**Dox-A2 – Probable 26S proteasome non-ATPase regulatory subunit 3, Anopheles gambiae**

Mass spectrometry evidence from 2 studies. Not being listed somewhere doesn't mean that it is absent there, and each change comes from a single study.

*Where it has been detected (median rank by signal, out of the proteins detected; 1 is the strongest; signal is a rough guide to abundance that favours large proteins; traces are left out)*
* Ag55 cells (Anopheles gambiae with Autographa californica multiple nucleopolyhedrovirus); #180 of 1300 (1 study)
* salivary gland (Anopheles gambiae with Plasmodium berghei); #970 of 3000 (1 study)
* salivary gland; #940 of 2600 (1 study)